## Regulator of nonsense transcripts 1 (upf1), Danio rerio [F1RCY6]

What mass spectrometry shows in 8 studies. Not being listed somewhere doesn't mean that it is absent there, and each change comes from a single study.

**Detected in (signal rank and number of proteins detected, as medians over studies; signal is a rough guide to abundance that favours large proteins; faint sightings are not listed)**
  PAC2 cells  rank 1500 of 6400 (1 study)
  ventricle  rank 1600 of 5000 (1 study)
  embryo  rank 1700 of 5700 (2 studies, 1200 to 2200)
  atrium  rank 1700 of 5300 (1 study)
  sperm  rank 1600 of 4700 (1 study)
  liver  rank 1900 of 5200 (1 study)
  larval trunk  rank 2000 of 5700 (1 study)
  larva  rank 2200 of 6000 (1 study)

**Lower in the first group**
  day 28 (late stationary phase) vs day 4 (early exponential phase) — zebrafish PAC2 embryonic cell line cultured cells — 1.6x (n=3)

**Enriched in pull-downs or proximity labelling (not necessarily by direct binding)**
  AHA-labeled (4 mM, 48 h) vs unlabeled control — BONCAT (DBCO-agarose click) pull-downs from whole zebrafish larvae — 8.9x (n=3)